Homo sapiens Bifunctional apoptosis regulator (BFAR)

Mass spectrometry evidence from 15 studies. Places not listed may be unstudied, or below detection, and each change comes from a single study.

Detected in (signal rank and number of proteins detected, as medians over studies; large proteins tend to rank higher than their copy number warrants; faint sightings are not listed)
  U937 cells [no. 2700 of 4400 (1 study)]
  HUVEC [no. 3700 of 6500 (1 study)]
  A549 cells [no. 5000 of 7900 (1 study)]

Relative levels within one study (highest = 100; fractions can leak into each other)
  HCC38 cells 100, BT-20 cells 77, HCC1419 cells 66, SUM149PT cells 63, down to CAL-51 cells 53
  fractions of HEK293T cells: REEP5-positive ER membrane vesicles 100, microsomes 11, whole 5

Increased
  doxycycline-induced SPG7 E409Q vs uninduced (DMSO) [human HEK cells with inducible His-tagged SPG7]: 1.6× (n=5)
  elesclomol with CuCl2 vs vehicle (DMSO) [human HT-1080 fibrosarcoma cells]: 1.3× (n=3)
  8 uM Bortezomib (4 h) vs untreated, proliferative cells [human IMR90 lung fibroblasts]: 2.2× (n=4)
  8 uM Bortezomib (4 h) vs untreated, senescent cells [human IMR90 lung fibroblasts]: 2.2× (n=4)

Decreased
  narciclasine (24 h) vs DMSO [human HMC3 microglial cells]: 1.8× (n=3)
  day 1 vs day 0 of neuronal differentiation [H9 human embryonic stem cells differentiating into induced neurons by NGN2 induction]: 1.4× (n=2)
  day 2 vs day 0 of neuronal differentiation [H9 human embryonic stem cells differentiating into induced neurons by NGN2 induction]: 1.7× (n=2)
  day 4 vs day 0 of neuronal differentiation [H9 human embryonic stem cells differentiating into induced neurons by NGN2 induction]: 1.7× (n=2)
  day 6 vs day 0 of neuronal differentiation [H9 human embryonic stem cells differentiating into induced neurons by NGN2 induction]: 1.7× (n=2); this study has 3 more such comparisons
  iPSC 201B7 vs parental dermal fibroblasts [human induced pluripotent stem cells 201B7 vs human dermal fibroblasts HDF1388 in culture]: 5.8× (n=3)
  IFN-γ (24 h) vs no IFN-γ, both with PTP4A1 siRNA [human NCI-H1944 lung adenocarcinoma cells]: 1.4× (n=3)
  IFN-γ (48 h) vs no IFN-γ, both with PTP4A1 siRNA [human NCI-H1944 lung adenocarcinoma cells]: 1.4× (n=3)
  10 µM TCBPA vs DMSO (8 days) [in vitro differentiated human SGBS adipocytes]: 1.5× (n=4)
  MVA infection with cytosine arabinoside (12 h) vs mock-infected (12 h) [PMA-differentiated human THP-1 macrophages]: 1.8× (n=2)
  2% DMSO vs N2B27 medium without DMSO [human naive pluripotent stem cells differentiated in 2D culture toward trophectoderm]: 1.5×